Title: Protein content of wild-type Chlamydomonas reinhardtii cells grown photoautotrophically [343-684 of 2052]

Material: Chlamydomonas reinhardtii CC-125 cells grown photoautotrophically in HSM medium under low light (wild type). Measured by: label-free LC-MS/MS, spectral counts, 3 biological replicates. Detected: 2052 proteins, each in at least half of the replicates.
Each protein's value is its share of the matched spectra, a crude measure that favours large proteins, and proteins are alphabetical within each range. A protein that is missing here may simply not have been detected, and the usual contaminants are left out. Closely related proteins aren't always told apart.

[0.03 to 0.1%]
{"Gene": "ALB3.2", "Protein": "Inner membrane ALBINO3-like protein 2, chloroplastic"}
{"Gene": "ARL3", "Protein": "ADP-ribosylation factor-like protein 3"}
{"Gene": "ATPD", "Protein": "ATP synthase delta chain, chloroplastic"}
{"Gene": "ATPF2", "Protein": "ATP synthase subunit b', chloroplastic"}
{"Gene": "CHLRE_01g000350v5", "Protein": "FAD-binding FR-type domain-containing protein"}
{"Gene": "CHLRE_01g001100v5", "Protein": "Uncharacterized protein"}
{"Gene": "CHLRE_01g004450v5", "Protein": "Uncharacterized protein"}
{"Gene": "CHLRE_01g006950v5", "Protein": "Fructose-bisphosphate aldolase"}
{"Gene": "CHLRE_01g007700v5", "Protein": "Cytosol aminopeptidase domain-containing protein"}
{"Gene": "CHLRE_01g015000v5", "Protein": "acetylglutamate kinase"}
{"Gene": "CHLRE_01g015600v5", "Protein": "TOG domain-containing protein"}
{"Gene": "CHLRE_01g016300v5", "Protein": "EF-hand domain-containing protein"}
{"Gene": "CHLRE_01g019250v5", "Protein": "NAD-dependent epimerase/dehydratase domain-containing protein"}
{"Gene": "CHLRE_01g020350v5", "Protein": "Uncharacterized protein"}
{"Gene": "CHLRE_01g023350v5", "Protein": "Peptidase M3A/M3B catalytic domain-containing protein"}
{"Gene": "CHLRE_01g026450v5", "Protein": "RRM domain-containing protein"}
{"Gene": "CHLRE_01g026600v5", "Protein": "Uncharacterized protein"}
{"Gene": "CHLRE_01g027000v5", "Protein": "Uncharacterized protein"}
{"Gene": "CHLRE_01g027800v5", "Protein": "V-type proton ATPase subunit H"}
{"Gene": "CHLRE_01g031100v5", "Protein": "PDZ domain-containing protein"}
{"Gene": "CHLRE_01g032650v5", "Protein": "Transaldolase"}
{"Gene": "CHLRE_01g040000v5", "Protein": "Uncharacterized protein"}
{"Gene": "CHLRE_01g042800v5", "Protein": "Divinyl chlorophyllide a 8-vinyl-reductase, chloroplastic"}
{"Gene": "CHLRE_01g045550v5", "Protein": "Sugar phosphate transporter domain-containing protein"}
{"Gene": "CHLRE_01g048150v5", "Protein": "TNase-like domain-containing protein"}
{"Gene": "CHLRE_01g048950v5", "Protein": "Uridine 5'-monophosphate synthase"}
{"Gene": "CHLRE_01g050100v5", "Protein": "diaminopimelate decarboxylase"}
{"Gene": "CHLRE_01g052100v5", "Protein": "Large ribosomal subunit protein uL18c"}
{"Gene": "CHLRE_01g054850v5", "Protein": "Uncharacterized protein"}
{"Gene": "CHLRE_01g055453v5", "Protein": "ACT domain-containing protein"}
{"Gene": "CHLRE_01g061077v5", "Protein": "Uncharacterized protein"}
{"Gene": "CHLRE_02g073200v5", "Protein": "Threonine dehydratase"}
{"Gene": "CHLRE_02g075700v5", "Protein": "Ribosomal protein L19"}
{"Gene": "CHLRE_02g079600v5", "Protein": "phenylalanine--tRNA ligase"}
{"Gene": "CHLRE_02g083800v5", "Protein": "NAD(P)-binding domain-containing protein"}
{"Gene": "CHLRE_02g085900v5", "Protein": "Inositol-1-monophosphatase"}
{"Gene": "CHLRE_02g087950v5", "Protein": "methionine--tRNA ligase"}
{"Gene": "CHLRE_02g088000v5", "Protein": "Prohibitin"}
{"Gene": "CHLRE_02g091100v5", "Protein": "Ribosomal protein L15"}
{"Gene": "CHLRE_02g093650v5", "Protein": "Uncharacterized protein"}
{"Gene": "CHLRE_02g098450v5", "Protein": "Elongation factor Tu, chloroplastic"}
{"Gene": "CHLRE_02g104900v5", "Protein": "Obg-like ATPase 1"}
{"Gene": "CHLRE_02g106600v5", "Protein": "Small ribosomal subunit protein eS19"}
{"Gene": "CHLRE_02g108850v5", "Protein": "Large ribosomal subunit protein bL17c"}
{"Gene": "CHLRE_02g111450v5", "Protein": "Uncharacterized protein"}
{"Gene": "CHLRE_02g118500v5", "Protein": "Coatomer subunit beta'"}
{"Gene": "CHLRE_02g118950v5", "Protein": "Small ribosomal subunit protein uS17c"}
{"Gene": "CHLRE_02g142146v5", "Protein": "NmrA-like domain-containing protein"}
{"Gene": "CHLRE_02g142206v5", "Protein": "Uncharacterized protein"}
{"Gene": "CHLRE_02g142352v5", "Protein": "Aminoacyl-transfer RNA synthetases class-II family profile domain-containing protein"}
{"Gene": "CHLRE_02g142687v5", "Protein": "ADP-ribosylation factor"}
{"Gene": "CHLRE_02g143050v5", "Protein": "Uncharacterized protein"}
{"Gene": "CHLRE_02g145800v5", "Protein": "Malate dehydrogenase"}
{"Gene": "CHLRE_03g144627v5", "Protein": "plant cystathionine gamma-synthase"}
{"Gene": "CHLRE_03g144847v5", "Protein": "Pyruvate kinase"}
{"Gene": "CHLRE_03g145127v5", "Protein": "PLD phosphodiesterase domain-containing protein"}
{"Gene": "CHLRE_03g146167v5", "Protein": "Uncharacterized protein"}
{"Gene": "CHLRE_03g149100v5", "Protein": "Citrate synthase"}
{"Gene": "CHLRE_03g152150v5", "Protein": "C2H2-type domain-containing protein"}
{"Gene": "CHLRE_03g158750v5", "Protein": "RNA helicase"}
{"Gene": "CHLRE_03g164600v5", "Protein": "Plasma membrane ATPase"}
{"Gene": "CHLRE_03g168700v5", "Protein": "Phosphoglycolate phosphatase"}
{"Gene": "CHLRE_03g172000v5", "Protein": "3-oxoacyl-[acyl-carrier-protein] reductase"}
{"Gene": "CHLRE_03g172950v5", "Protein": "Uncharacterized protein"}
{"Gene": "CHLRE_03g175200v5", "Protein": "Bacterial surface antigen (D15) domain-containing protein"}
{"Gene": "CHLRE_03g177053v5", "Protein": "TATA-binding protein interacting (TIP20) domain-containing protein"}
{"Gene": "CHLRE_03g180800v5", "Protein": "Histone deacetylase interacting domain-containing protein"}
{"Gene": "CHLRE_03g181300v5", "Protein": "3-phosphoshikimate 1-carboxyvinyltransferase"}
{"Gene": "CHLRE_03g182050v5", "Protein": "Long-chain-fatty-acid--CoA ligase"}
{"Gene": "CHLRE_03g187450v5", "Protein": "ribose-5-phosphate isomerase"}
{"Gene": "CHLRE_03g189400v5", "Protein": "serine--tRNA ligase"}
{"Gene": "CHLRE_03g190500v5", "Protein": "Glucosidase II subunit alpha"}
{"Gene": "CHLRE_03g191050v5", "Protein": "GTP-binding nuclear protein"}
{"Gene": "CHLRE_03g193850v5", "Protein": "Succinate--CoA ligase [ADP-forming] subunit alpha, mitochondrial"}
{"Gene": "CHLRE_03g194200v5", "Protein": "pyruvate dehydrogenase (acetyl-transferring)"}
{"Gene": "CHLRE_03g194350v5", "Protein": "Proton pump-interactor 1"}
{"Gene": "CHLRE_03g194400v5", "Protein": "Eukaryotic translation initiation factor 3 subunit I"}
{"Gene": "CHLRE_03g197500v5", "Protein": "EF-hand domain-containing protein"}
{"Gene": "CHLRE_03g198950v5", "Protein": "PsbP C-terminal domain-containing protein"}
{"Gene": "CHLRE_03g199535v5", "Protein": "Low molecular mass early light-induced protein"}
{"Gene": "CHLRE_03g199647v5", "Protein": "RNA helicase"}
{"Gene": "CHLRE_03g199900v5", "Protein": "eIF-4F 25 kDa subunit"}
{"Gene": "CHLRE_03g200250v5", "Protein": "Uncharacterized protein"}
{"Gene": "CHLRE_03g204601v5", "Protein": "Adenosine kinase"}
{"Gene": "CHLRE_03g208050v5", "Protein": "3-hydroxyacyl-[acyl-carrier-protein] dehydratase"}
{"Gene": "CHLRE_04g211800v5", "Protein": "Uncharacterized protein"}
{"Gene": "CHLRE_04g214502v5", "Protein": "UDP-glucose 4-epimerase"}
{"Gene": "CHLRE_04g215850v5", "Protein": "Importin subunit alpha"}
{"Gene": "CHLRE_04g217921v5", "Protein": "Coatomer subunit beta"}
{"Gene": "CHLRE_04g223300v5", "Protein": "Uncharacterized protein"}
{"Gene": "CHLRE_04g223850v5", "Protein": "RNA helicase"}
{"Gene": "CHLRE_04g229700v5", "Protein": "UTP--glucose-1-phosphate uridylyltransferase"}
{"Gene": "CHLRE_05g232200v5", "Protein": "NADH:ubiquinone reductase (non-electrogenic)"}
{"Gene": "CHLRE_05g233050v5", "Protein": "Uncharacterized protein"}
{"Gene": "CHLRE_05g233305v5", "Protein": "Uncharacterized protein"}
{"Gene": "CHLRE_05g234637v5", "Protein": "Uncharacterized protein"}
{"Gene": "CHLRE_05g234639v5", "Protein": "T-complex protein 1 subunit delta"}
{"Gene": "CHLRE_05g234700v5", "Protein": "Pyruvate kinase"}
{"Gene": "CHLRE_05g237400v5", "Protein": "diaminopimelate epimerase"}
{"Gene": "CHLRE_05g240850v5", "Protein": "Uncharacterized protein"}
{"Gene": "CHLRE_05g242300v5", "Protein": "Eukaryotic translation initiation factor 3 subunit 7"}
{"Gene": "CHLRE_05g244800v5", "Protein": "NADH:ubiquinone oxidoreductase intermediate-associated protein 30 domain-containing protein"}
{"Gene": "CHLRE_05g245158v5", "Protein": "ArsA/GET3 Anion-transporting ATPase-like domain-containing protein"}
{"Gene": "CHLRE_05g245950v5", "Protein": "Dynamin-related GTPase"}
{"Gene": "CHLRE_06g249750v5", "Protein": "Uncharacterized protein"}
{"Gene": "CHLRE_06g250902v5", "Protein": "methionine synthase"}
{"Gene": "CHLRE_06g251400v5", "Protein": "Uncharacterized protein"}
{"Gene": "CHLRE_06g255100v5", "Protein": "Uncharacterized protein"}
{"Gene": "CHLRE_06g256250v5", "Protein": "Maintenance of Photosystem II under High light 2 C-terminal domain-containing protein"}
{"Gene": "CHLRE_06g259150v5", "Protein": "Elongation factor Tu"}
{"Gene": "CHLRE_06g261750v5", "Protein": "Uncharacterized protein"}
{"Gene": "CHLRE_06g261800v5", "Protein": "Uncharacterized protein"}
{"Gene": "CHLRE_06g264200v5", "Protein": "Succinate dehydrogenase [ubiquinone] iron-sulfur subunit, mitochondrial"}
{"Gene": "CHLRE_06g264300v5", "Protein": "30S ribosomal protein S15"}
{"Gene": "CHLRE_06g264350v5", "Protein": "Uncharacterized protein"}
{"Gene": "CHLRE_06g265800v5", "Protein": "Large ribosomal subunit protein bL28c"}
{"Gene": "CHLRE_06g273300v5", "Protein": "threonine--tRNA ligase"}
{"Gene": "CHLRE_06g275100v5", "Protein": "RRM domain-containing protein"}
{"Gene": "CHLRE_06g278125v5", "Protein": "Uncharacterized protein"}
{"Gene": "CHLRE_06g278135v5", "Protein": "Ribosomal protein L21"}
{"Gene": "CHLRE_06g278148v5", "Protein": "2-hydroxy-3-oxopropionate reductase"}
{"Gene": "CHLRE_06g280950v5", "Protein": "Pyruvate kinase"}
{"Gene": "CHLRE_06g284750v5", "Protein": "Tr-type G domain-containing protein"}
{"Gene": "CHLRE_06g284900v5", "Protein": "Peptidyl-prolyl cis-trans isomerase"}
{"Gene": "CHLRE_06g285401v5", "Protein": "Uncharacterized protein"}
{"Gene": "CHLRE_06g293150v5", "Protein": "Phosphoglycerate mutase"}
{"Gene": "CHLRE_06g293850v5", "Protein": "Uncharacterized protein"}
{"Gene": "CHLRE_06g295400v5", "Protein": "Mitochondrial carrier protein"}
{"Gene": "CHLRE_06g295450v5", "Protein": "Uncharacterized protein"}
{"Gene": "CHLRE_06g300700v5", "Protein": "NAD(P)-binding domain-containing protein"}
{"Gene": "CHLRE_06g306601v5", "Protein": "anthranilate synthase"}
{"Gene": "CHLRE_06g308500v5", "Protein": "Carbamoyl phosphate synthase arginine-specific small chain"}
{"Gene": "CHLRE_07g314150v5", "Protein": "Zeta-carotene desaturase"}
{"Gene": "CHLRE_07g321400v5", "Protein": "Uncharacterized protein"}
{"Gene": "CHLRE_07g325400v5", "Protein": "3-isopropylmalate dehydrogenase"}
{"Gene": "CHLRE_07g325746v5", "Protein": "60S ribosomal protein L38"}
{"Gene": "CHLRE_07g327400v5", "Protein": "NADH:ubiquinone oxidoreductase 30kDa subunit domain-containing protein"}
{"Gene": "CHLRE_07g328200v5", "Protein": "PsbP C-terminal domain-containing protein"}
{"Gene": "CHLRE_07g332300v5", "Protein": "Uncharacterized protein"}
{"Gene": "CHLRE_07g334900v5", "Protein": "Methyl-accepting transducer domain-containing protein"}
{"Gene": "CHLRE_07g338451v5", "Protein": "Fructose-1,6-bisphosphatase"}
{"Gene": "CHLRE_07g341850v5", "Protein": "Translation initiation factor IF-2, chloroplastic"}
{"Gene": "CHLRE_07g344550v5", "Protein": "Phosphoglycerate dehydrogenase"}
{"Gene": "CHLRE_07g350500v5", "Protein": "valine--tRNA ligase"}
{"Gene": "CHLRE_07g352800v5", "Protein": "tRNA ligase phosphodiesterase domain-containing protein"}
{"Gene": "CHLRE_07g356400v5", "Protein": "GMP phosphodiesterase delta subunit domain-containing protein"}
{"Gene": "CHLRE_07g357350v5", "Protein": "Nitrogen regulatory protein PII"}
{"Gene": "CHLRE_07g357850v5", "Protein": "Large ribosomal subunit protein eL22"}
{"Gene": "CHLRE_08g358562v5", "Protein": "20 kDa chaperonin, chloroplastic"}
{"Gene": "CHLRE_08g365692v5", "Protein": "Uncharacterized protein"}
{"Gene": "CHLRE_08g372950v5", "Protein": "4-hydroxy-3-methylbut-2-enyl diphosphate reductase"}
{"Gene": "CHLRE_08g373100v5", "Protein": "Cytochrome P450"}
{"Gene": "CHLRE_08g379200v5", "Protein": "Uncharacterized protein"}
{"Gene": "CHLRE_08g380201v5", "Protein": "Uncharacterized protein"}
{"Gene": "CHLRE_08g382800v5", "Protein": "Uncharacterized protein"}
{"Gene": "CHLRE_09g386735v5", "Protein": "Acetyltransferase component of pyruvate dehydrogenase complex"}
{"Gene": "CHLRE_09g387726v5", "Protein": "Aspartate aminotransferase"}
{"Gene": "CHLRE_09g388467v5", "Protein": "Guanosine nucleotide diphosphate dissociation inhibitor"}
{"Gene": "CHLRE_09g390615v5", "Protein": "Fungal lipase-type domain-containing protein"}
{"Gene": "CHLRE_09g391023v5", "Protein": "Serine/threonine-protein phosphatase"}
{"Gene": "CHLRE_09g393358v5", "Protein": "Hyaluronan/mRNA-binding protein domain-containing protein"}
{"Gene": "CHLRE_09g393506v5", "Protein": "Uncharacterized protein"}
{"Gene": "CHLRE_09g393700v5", "Protein": "Peptidase M11 gametolysin domain-containing protein"}
{"Gene": "CHLRE_09g394473v5", "Protein": "CBM20 domain-containing protein"}
{"Gene": "CHLRE_09g396438v5", "Protein": "Uncharacterized protein"}
{"Gene": "CHLRE_09g396650v5", "Protein": "Phosphate acetyltransferase"}
{"Gene": "CHLRE_09g397200v5", "Protein": "Uncharacterized protein"}
{"Gene": "CHLRE_09g402775v5", "Protein": "SPX domain-containing protein"}
{"Gene": "CHLRE_09g403800v5", "Protein": "Uncharacterized protein"}
{"Gene": "CHLRE_09g405850v5", "Protein": "NADH dehydrogenase subunit 7"}
{"Gene": "CHLRE_09g406050v5", "Protein": "CTP synthase"}
{"Gene": "CHLRE_09g406600v5", "Protein": "Uncharacterized protein"}
{"Gene": "CHLRE_09g409350v5", "Protein": "Uncharacterized protein"}
{"Gene": "CHLRE_09g410650v5", "Protein": "ATP phosphoribosyltransferase"}
{"Gene": "CHLRE_09g411100v5", "Protein": "Plectin/eS10 N-terminal domain-containing protein"}
{"Gene": "CHLRE_09g411200v5", "Protein": "Uncharacterized protein"}
{"Gene": "CHLRE_09g415800v5", "Protein": "MI domain-containing protein"}
{"Gene": "CHLRE_09g415950v5", "Protein": "Large ribosomal subunit protein uL6 alpha-beta domain-containing protein"}
{"Gene": "CHLRE_09g416150v5", "Protein": "Mitochondrial NADH:ubiquinone oxidoreductase 19 kDa subunit"}
{"Gene": "CHLRE_09g416350v5", "Protein": "Uncharacterized protein"}
{"Gene": "CHLRE_09g416750v5", "Protein": "CCT-beta"}
{"Gene": "CHLRE_09g417200v5", "Protein": "Uncharacterized protein"}
{"Gene": "CHLRE_10g419950v5", "Protein": "SAM domain-containing protein"}
{"Gene": "CHLRE_10g421600v5", "Protein": "threonine--tRNA ligase"}
{"Gene": "CHLRE_10g421700v5", "Protein": "Glycerol-3-phosphate dehydrogenase [NAD(+)]"}
{"Gene": "CHLRE_10g422600v5", "Protein": "NADH dehydrogenase [ubiquinone] flavoprotein 1, mitochondrial"}
{"Gene": "CHLRE_10g423300v5", "Protein": "Peptidase S9 prolyl oligopeptidase catalytic domain-containing protein"}
{"Gene": "CHLRE_10g434450v5", "Protein": "Putative NADH:ubiquinone oxidoreductase 39 kDa subunit"}
{"Gene": "CHLRE_10g439100v5", "Protein": "T-complex protein 1 subunit alpha"}
{"Gene": "CHLRE_10g439850v5", "Protein": "Transmembrane 9 superfamily member"}
{"Gene": "CHLRE_10g439900v5", "Protein": "Uncharacterized protein"}
{"Gene": "CHLRE_10g450400v5", "Protein": "NADH:ubiquinone oxidoreductase 24 kD subunit"}
{"Gene": "CHLRE_10g456050v5", "Protein": "NAD(P)H dehydrogenase (quinone)"}
{"Gene": "CHLRE_10g456200v5", "Protein": "40S ribosomal protein S24"}
{"Gene": "CHLRE_10g459250v5", "Protein": "Uncharacterized protein"}
{"Gene": "CHLRE_10g463350v5", "Protein": "Uncharacterized protein"}
{"Gene": "CHLRE_11g467350v5", "Protein": "Acyl-coenzyme A oxidase"}
{"Gene": "CHLRE_11g467400v5", "Protein": "Uncharacterized protein"}
{"Gene": "CHLRE_11g467535v5", "Protein": "Uncharacterized protein"}
{"Gene": "CHLRE_11g467547v5", "Protein": "glutamate--tRNA ligase"}
{"Gene": "CHLRE_11g467578v5", "Protein": "Ribosomal eL28/Mak16 domain-containing protein"}
{"Gene": "CHLRE_11g467700v5", "Protein": "Uroporphyrinogen decarboxylase"}
{"Gene": "CHLRE_11g468300v5", "Protein": "Uncharacterized protein"}
{"Gene": "CHLRE_11g476050v5", "Protein": "AAA+ ATPase domain-containing protein"}
{"Gene": "CHLRE_11g478156v5", "Protein": "Beta-adaptin appendage C-terminal subdomain domain-containing protein"}
{"Gene": "CHLRE_11g478800v5", "Protein": "Uncharacterized protein"}
{"Gene": "CHLRE_11g479500v5", "Protein": "Large ribosomal subunit protein uL4c"}
{"Gene": "CHLRE_11g479750v5", "Protein": "signal-recognition-particle GTPase"}
{"Gene": "CHLRE_12g484000v5", "Protein": "CoA carboxyltransferase N-terminal domain-containing protein"}
{"Gene": "CHLRE_12g486300v5", "Protein": "Photosystem I reaction center subunit XI, chloroplastic"}
{"Gene": "CHLRE_12g490000v5", "Protein": "S1 motif domain-containing protein"}
{"Gene": "CHLRE_12g492350v5", "Protein": "Uncharacterized protein"}
{"Gene": "CHLRE_12g494750v5", "Protein": "Uncharacterized protein"}
{"Gene": "CHLRE_12g494850v5", "Protein": "adenylate kinase"}
{"Gene": "CHLRE_12g497350v5", "Protein": "Uncharacterized protein"}
{"Gene": "CHLRE_12g498100v5", "Protein": "Eukaryotic translation initiation factor 3 subunit E"}
{"Gene": "CHLRE_12g498500v5", "Protein": "PDZ domain-containing protein"}
{"Gene": "CHLRE_12g498550v5", "Protein": "Magnesium-protoporphyrin IX methyltransferase C-terminal domain-containing protein"}
{"Gene": "CHLRE_12g498900v5", "Protein": "40S ribosomal protein S7"}
{"Gene": "CHLRE_12g500950v5", "Protein": "ATP-dependent Clp protease proteolytic subunit"}
{"Gene": "CHLRE_12g503300v5", "Protein": "phosphoribosylaminoimidazole carboxylase"}
{"Gene": "CHLRE_12g504550v5", "Protein": "Histone H2B"}
{"Gene": "CHLRE_12g505850v5", "Protein": "20 kDa chaperonin, chloroplastic"}
{"Gene": "CHLRE_12g508150v5", "Protein": "Chromatin-remodelling complex ATPase ISWI2"}
{"Gene": "CHLRE_12g508750v5", "Protein": "Chlorophyll a-b binding protein, chloroplastic"}
{"Gene": "CHLRE_12g509050v5", "Protein": "PsbP C-terminal domain-containing protein"}
{"Gene": "CHLRE_12g510050v5", "Protein": "magnesium-protoporphyrin IX monomethyl ester (oxidative) cyclase"}
{"Gene": "CHLRE_12g510800v5", "Protein": "Mg-protoporphyrin IX chelatase"}
{"Gene": "CHLRE_12g512600v5", "Protein": "Large ribosomal subunit protein uL15/eL18 domain-containing protein"}
{"Gene": "CHLRE_12g514750v5", "Protein": "Citrate synthase"}
{"Gene": "CHLRE_12g515650v5", "Protein": "Eukaryotic translation initiation factor 3 subunit K"}
{"Gene": "CHLRE_12g519350v5", "Protein": "Prohibitin"}
{"Gene": "CHLRE_12g528750v5", "Protein": "Uncharacterized protein"}
{"Gene": "CHLRE_12g529400v5", "Protein": "40S ribosomal protein S27"}
{"Gene": "CHLRE_12g529950v5", "Protein": "MI domain-containing protein"}
{"Gene": "CHLRE_12g531900v5", "Protein": "Flavodoxin-like domain-containing protein"}
{"Gene": "CHLRE_12g532100v5", "Protein": "Uncharacterized protein"}
{"Gene": "CHLRE_12g535851v5", "Protein": "Uncharacterized protein"}
{"Gene": "CHLRE_12g543350v5", "Protein": "S-(hydroxymethyl)glutathione dehydrogenase"}
{"Gene": "CHLRE_12g544114v5", "Protein": "Peptidyl-prolyl cis-trans isomerase"}
{"Gene": "CHLRE_12g556050v5", "Protein": "Large ribosomal subunit protein bL9c"}
{"Gene": "CHLRE_12g556600v5", "Protein": "NADP-dependent glyceraldehyde-3-phosphate dehydrogenase"}
{"Gene": "CHLRE_12g557600v5", "Protein": "adenylate kinase"}
{"Gene": "CHLRE_13g562850v5", "Protein": "Uncharacterized protein"}
{"Gene": "CHLRE_13g565450v5", "Protein": "Adenylosuccinate lyase"}
{"Gene": "CHLRE_13g568900v5", "Protein": "Uncharacterized protein"}
{"Gene": "CHLRE_13g577100v5", "Protein": "Acyl carrier protein"}
{"Gene": "CHLRE_13g578451v5", "Protein": "leucine--tRNA ligase"}
{"Gene": "CHLRE_13g578650v5", "Protein": "NAD(P)-binding domain-containing protein"}
{"Gene": "CHLRE_13g581650v5", "Protein": "Uncharacterized protein"}
{"Gene": "CHLRE_13g583550v5", "Protein": "Chloroplast vesicle-inducing protein in plastids 1"}
{"Gene": "CHLRE_13g587050v5", "Protein": "Eukaryotic release factor 1"}
{"Gene": "CHLRE_13g589450v5", "Protein": "VWFA domain-containing protein"}
{"Gene": "CHLRE_13g603225v5", "Protein": "AAA+ ATPase domain-containing protein"}
{"Gene": "CHLRE_13g603900v5", "Protein": "phenylalanine--tRNA ligase"}
{"Gene": "CHLRE_14g612450v5", "Protein": "Large ribosomal subunit protein uL15/eL18 domain-containing protein"}
{"Gene": "CHLRE_14g614300v5", "Protein": "Inosine-5'-monophosphate dehydrogenase"}
{"Gene": "CHLRE_14g614850v5", "Protein": "Flagellar associated protein"}
{"Gene": "CHLRE_14g616600v5", "Protein": "G domain-containing protein"}
{"Gene": "CHLRE_14g616700v5", "Protein": "Uncharacterized protein"}
{"Gene": "CHLRE_14g619100v5", "Protein": "ATP-dependent Clp protease proteolytic subunit"}
{"Gene": "CHLRE_14g621751v5", "Protein": "UTP-monosaccharide-1-phosphate uridylyltransferase"}
{"Gene": "CHLRE_14g624201v5", "Protein": "Thioredoxin domain-containing protein"}
{"Gene": "CHLRE_14g633750v5", "Protein": "TOG domain-containing protein"}
{"Gene": "CHLRE_15g635600v5", "Protein": "NAC-A/B domain-containing protein"}
{"Gene": "CHLRE_15g639150v5", "Protein": "Mitochondrial proton/calcium exchanger protein"}
{"Gene": "CHLRE_15g643550v5", "Protein": "pyridoxal 5'-phosphate synthase (glutamine hydrolyzing)"}
{"Gene": "CHLRE_16g650600v5", "Protein": "Tyrosine-protein kinase ephrin type A/B receptor-like domain-containing protein"}
{"Gene": "CHLRE_16g651550v5", "Protein": "Uncharacterized protein"}
{"Gene": "CHLRE_16g651750v5", "Protein": "isoleucine--tRNA ligase"}
{"Gene": "CHLRE_16g660150v5", "Protein": "Small ribosomal subunit protein uS10 domain-containing protein"}
{"Gene": "CHLRE_16g661750v5", "Protein": "Calcium/calmodulin-dependent protein kinase II association-domain domain-containing protein"}
{"Gene": "CHLRE_16g662702v5", "Protein": "RRM domain-containing protein"}
{"Gene": "CHLRE_16g663450v5", "Protein": "Uncharacterized protein"}
{"Gene": "CHLRE_16g669550v5", "Protein": "cysteine-S-conjugate beta-lyase"}
{"Gene": "CHLRE_16g672750v5", "Protein": "K Homology domain-containing protein"}
{"Gene": "CHLRE_16g672800v5", "Protein": "mannose-1-phosphate guanylyltransferase"}
{"Gene": "CHLRE_16g675550v5", "Protein": "peptidylprolyl isomerase"}
{"Gene": "CHLRE_16g675650v5", "Protein": "methylmalonate-semialdehyde dehydrogenase (CoA acylating)"}
{"Gene": "CHLRE_16g677026v5", "Protein": "Pyruvate dehydrogenase E1 component subunit beta"}
{"Gene": "CHLRE_16g679550v5", "Protein": "Serpin domain-containing protein"}
{"Gene": "CHLRE_16g680000v5", "Protein": "Uncharacterized protein"}
{"Gene": "CHLRE_16g687350v5", "Protein": "Acyl-coenzyme A oxidase"}
{"Gene": "CHLRE_16g691000v5", "Protein": "Elongation factor P"}
{"Gene": "CHLRE_16g692901v5", "Protein": "CobW C-terminal domain-containing protein"}
{"Gene": "CHLRE_17g697650v5", "Protein": "Prolyl endopeptidase"}
{"Gene": "CHLRE_17g699000v5", "Protein": "Phosphate acetyltransferase"}
{"Gene": "CHLRE_17g701500v5", "Protein": "DnaJ-like protein"}
{"Gene": "CHLRE_17g701650v5", "Protein": "60S ribosomal protein L27"}
{"Gene": "CHLRE_17g701700v5", "Protein": "Uncharacterized protein"}
{"Gene": "CHLRE_17g712100v5", "Protein": "monodehydroascorbate reductase (NADH)"}
{"Gene": "CHLRE_17g719900v5", "Protein": "CBM20 domain-containing protein"}
{"Gene": "CHLRE_17g723650v5", "Protein": "acetyl-CoA C-acyltransferase"}
{"Gene": "CHLRE_17g726750v5", "Protein": "Phospho-2-dehydro-3-deoxyheptonate aldolase"}
{"Gene": "CHLRE_17g727300v5", "Protein": "NADH:flavin oxidoreductase/NADH oxidase N-terminal domain-containing protein"}
{"Gene": "CHLRE_17g727950v5", "Protein": "26S proteasome non-ATPase regulatory subunit 1 homolog"}
{"Gene": "CHLRE_17g734300v5", "Protein": "AIG1-type G domain-containing protein"}
{"Gene": "CHLRE_17g734450v5", "Protein": "Uncharacterized protein"}
{"Gene": "CHLRE_17g734500v5", "Protein": "Uncharacterized protein"}
{"Gene": "CHLRE_17g734548v5", "Protein": "pyruvate, phosphate dikinase"}
{"Gene": "CHLRE_17g734900v5", "Protein": "Carboxypeptidase"}
{"Gene": "CHLRE_17g741850v5", "Protein": "RRM domain-containing protein"}
{"Gene": "CHLRE_17g744147v5", "Protein": "Uncharacterized protein"}
{"Gene": "CHLRE_19g750547v5", "Protein": "NADH:ubiquinone reductase (non-electrogenic)"}
{"Gene": "CHLRE_43g760497v5", "Protein": "Clp R domain-containing protein"}
{"Gene": "CHLRE_48g761197v5", "Protein": "Large ribosomal subunit protein uL3c"}
{"Gene": "Cre01.g029300.t1.2", "Protein": ""}
{"Gene": "Cre01.g049500.t1.2", "Protein": ""}
{"Gene": "Cre01.g051900.t1.2", "Protein": ""}
{"Gene": "Cre02.g076900.t1.1", "Protein": ""}
{"Gene": "Cre02.g082500.t1.1", "Protein": ""}
{"Gene": "Cre02.g085450.t1.2", "Protein": ""}
{"Gene": "Cre05.g248400.t1.2", "Protein": ""}
{"Gene": "Cre06.g268600.t1.2", "Protein": ""}
{"Gene": "Cre07.g356350.t1.1", "Protein": ""}
{"Gene": "Cre09.g387800.t1.2", "Protein": ""}
{"Gene": "Cre09.g393150.t1.2", "Protein": ""}
{"Gene": "Cre09.g415700.t1.2", "Protein": ""}
{"Gene": "Cre09.g415850.t1.2", "Protein": ""}
{"Gene": "Cre10.g430150.t1.2", "Protein": ""}
{"Gene": "Cre12.g483700.t1.2", "Protein": ""}
{"Gene": "Cre12.g546550.t1.1", "Protein": ""}
{"Gene": "Cre15.g638500.t1.2", "Protein": ""}
{"Gene": "Cre16.g656400.t1.2", "Protein": ""}
{"Gene": "Cre16.g691850.t1.2", "Protein": ""}
{"Gene": "CYC1", "Protein": "Cytochrome c"}
{"Gene": "H4-I", "Protein": "Histone H4"}
{"Gene": "NP_958365.1_8", "Protein": "cytochrome b6"}
{"Gene": "NP_958372.1_15", "Protein": "ribosomal protein L14"}
{"Gene": "NP_958379.1_22", "Protein": "ATP synthase CF1 epsilon subunit"}
{"Gene": "NP_958380.1_23", "Protein": "ribosomal protein S7"}
{"Gene": "NP_958395.1_38", "Protein": "ribosomal protein S9"}
{"Gene": "NP_958399.1_42", "Protein": "photosystem II protein VI"}
{"Gene": "petC", "Protein": "Cytochrome b6-f complex iron-sulfur subunit, chloroplastic"}
{"Gene": "Ppc1", "Protein": "Phosphoenolpyruvate carboxylase 1"}
{"Gene": "PSAG", "Protein": "Photosystem I reaction center subunit V, chloroplastic"}
{"Gene": "PSAH", "Protein": "Photosystem I reaction center subunit VI, chloroplastic"}
{"Gene": "PSBR", "Protein": "Photosystem II protein PSBR, chloroplastic"}
{"Gene": "Q9STD3", "Protein": "Calreticulin"}
{"Gene": "STT7", "Protein": "Serine/threonine-protein kinase stt7, chloroplastic"}
{"Gene": "TOC34", "Protein": "Translocase of chloroplast 34 homolog, chloroplastic"}
{"Gene": "YPTC1", "Protein": "GTP-binding protein YPTC1"}